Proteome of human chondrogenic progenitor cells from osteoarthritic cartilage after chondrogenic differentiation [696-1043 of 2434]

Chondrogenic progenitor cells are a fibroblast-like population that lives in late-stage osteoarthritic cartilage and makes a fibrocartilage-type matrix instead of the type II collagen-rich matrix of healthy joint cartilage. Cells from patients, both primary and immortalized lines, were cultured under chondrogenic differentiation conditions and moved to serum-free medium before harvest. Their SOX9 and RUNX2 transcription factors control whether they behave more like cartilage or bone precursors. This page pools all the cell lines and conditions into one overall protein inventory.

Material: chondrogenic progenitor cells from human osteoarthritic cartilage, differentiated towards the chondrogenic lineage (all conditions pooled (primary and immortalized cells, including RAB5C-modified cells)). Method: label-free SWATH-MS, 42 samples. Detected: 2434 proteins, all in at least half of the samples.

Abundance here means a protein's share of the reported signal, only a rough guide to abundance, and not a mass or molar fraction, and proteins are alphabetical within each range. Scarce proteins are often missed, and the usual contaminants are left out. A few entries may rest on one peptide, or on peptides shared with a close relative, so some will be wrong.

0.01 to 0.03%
* A0A1W2PRB8 – DUF1907 domain-containing protein
* ABCB6
* ACOT2
* ACOT9
* ACP2
* ACTR2
* ADD3
* AFG3L2
* AGFG2
* AIMP1
* ALDH1B1
* ALDH3A1
* ANP32A
* AOC3
* AOX1
* AP3B1
* AP3D1
* APEH
* APOL2
* ARHGDIA
* ARL1
* ARL3
* ARPC1B
* ASNS
* ATAD3A
* ATP6V1E1
* BDH2
* BLMH
* BLVRA
* BZW2
* C11orf68
* C3
* CALU
* CAPS
* CAST
* CAT
* CAVIN3
* CD109
* CD151
* CD44
* CD47
* CHURC1-FNTB
* CISD2
* CLASP1
* CLCC1
* COL14A1
* COPS2
* COPS3
* COX5A
* CPPED1
* CPQ
* CPT1A
* CRAT
* CRIP2
* CRTAP
* CSRP1
* CUL1
* CYB5R1
* DARS2
* DBNL
* DCTN2
* DDB1
* DDT
* DDX17
* DDX5
* DDX6
* DERA
* DERL1
* DHCR24
* DHX15
* DNAJC10
* DNAJC13
* DPP7
* DRG1
* DSTN
* DUT
* DYNC1I2
* DYNC1LI2
* E7EVH7 – Kinesin light chain
* ECI1
* ECI2
* EEA1
* EEF1E1
* EGFR
* EHD4
* EIF2B3
* EIF2S2
* EIF3F
* EIF3H
* EIF3I
* EIF3M
* EIF4A2
* EIF4A3
* EIF4G2
* EIF5A
* ESYT2
* ETFB
* EXOC2
* EZR
* F5H796 – Deleted.
* FAM120A
* FHL1
* FIS1
* FKBP3
* FKBP4
* FKBP5
* FKBP7
* FLOT1
* FUNDC2
* GFPT1
* GGT5
* GLB1
* GLO1
* GMPPA
* GNAI2
* GNAS
* GNB1
* GNB2
* GNPNAT1
* GOT1
* GPS1
* GPX4
* GPX7
* GPX8
* GSS
* GUK1
* HARS1
* HEBP1
* HINT1
* HLA-A
* HLA-C
* HMOX1
* HNRNPA3
* HNRNPH1
* HNRNPL
* HSD17B10
* HSPBP1
* HUWE1
* IAH1
* IFIT5
* INPP1
* IPO9
* ITGA11
* KANK2
* KCTD12
* KDELR1
* KDELR3
* KHDRBS1
* KHSRP
* KPNA1
* LAMTOR3
* LANCL1
* LARP7
* LIMA1
* LMAN1
* LMF2
* LRPAP1
* LRRC40
* LSM8
* MAGT1
* MAPK1
* MAPK14
* MAT2B
* MATR3
* MAVS
* MFSD10
* MPDU1
* MRPS27
* MT-ATP6
* MTA2
* MTCH1
* MTCH2
* MYADM
* MYBBP1A
* MYL6
* NAGLU
* NAPA
* NDUFA10
* NDUFA4
* NDUFS8
* NDUFV1
* NEK9
* NIPSNAP3A
* NIT1
* NOMO3
* NONO
* NPTN
* NRP1
* NSFL1C
* NSUN2
* NUCB1
* NUMA1
* OAS2
* OPA1
* OSBPL8
* OTUB1
* P4HA2
* PAFAH1B1
* PAK2
* PAPSS2
* PARP1
* PARP4
* PARP9
* PCMT1
* PDCD4
* PDHB
* PDLIM7
* PGM2
* PIGK
* PITRM1
* PLIN2
* PLOD1
* PLXNB2
* PMPCA
* PNP
* PNPT1
* POR
* PPA2
* PPIC
* PPP1R7
* PPP3CA
* PPP5C
* PRAF2
* PREP
* PRKCA
* PRPS1
* PRRC2C
* PSMA1
* PSMA2
* PSMB5
* PSMC1
* PSMD8
* PTGES2
* PTPA
* QARS1
* RAB13
* RAB1A
* RAB27A
* RABGEF1
* RABL3
* RAC1
* RAD50
* RAI14
* RANBP1
* RAP1GDS1
* RAP2B
* RBBP4
* RCN1
* RDX
* REEP5
* RETSAT
* REXO2
* RIC8A
* RMDN1
* RO60
* RPL12
* RPL17
* RPL24
* RPL26
* RPL27
* RPL28
* RPL29
* RPL34
* RPL35
* RPS12
* RPS8
* RRAGA
* RTCB
* RTRAF
* S100A11
* SACM1L
* SAMD9L
* SAMM50
* SART3
* SCAMP3
* SEC11A
* SEC13
* SEC23B
* SEC24C
* SEPTIN11
* SERPINB1
* SF3B1
* SF3B3
* SFPQ
* SFXN1
* SH3BGRL
* SH3GL1
* SH3GLB1
* SLC25A12
* SLC25A20
* SLC25A4
* SLC39A14
* SNRNP200
* SNRPA
* SNRPD3
* SNRPN
* SOAT1
* SPAG9
* SPCS2
* SPCS3
* SRI
* SRP14
* SRP54
* SRP72
* SRPRA
* SRRT
* SRSF2
* SSRP1
* ST13
* STRAP
* STX12
* SUMO3
* TADA2B
* TARDBP
* TBCB
* TBCD
* TECR
* TGFBI
* TIMM50
* TJP2
* TKFC
* TM9SF2
* TM9SF3
* TMED7
* TMED9
* TMEM189-UBE2V1
* TMEM33
* TMPO
* TMTC3
* TNFAIP8
* TNPO1
* TNS1
* TOMM70
* TPR
* TRIM28
* TSN
* TUBB2B
* TXNDC17
* U2AF2
* UBA2
* UBA6
* UBE2L3
* UBE2M
* UBE2N
* UPF1
* USP9X
* XPNPEP1
* ZMPSTE24